== Mycobacterium tuberculosis uvrA – UvrABC system protein A ==

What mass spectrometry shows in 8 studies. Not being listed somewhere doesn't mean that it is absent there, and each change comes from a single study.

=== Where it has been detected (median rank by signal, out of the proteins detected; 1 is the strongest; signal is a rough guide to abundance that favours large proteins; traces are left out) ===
- cultured cells [no. 530 of 2300 (8 studies, middle half 450 to 690)]

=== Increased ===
- corramycin (0.125x MIC, 5 d) vs DMSO, in Mycobacterium tuberculosis H37Ra cells grown in 7H9 medium with OADC: 2.9x (n=4)

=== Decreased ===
- clinical isolate (SW series) vs H37Rv, in Mycobacterium tuberculosis cultures: 6.4x (n=2)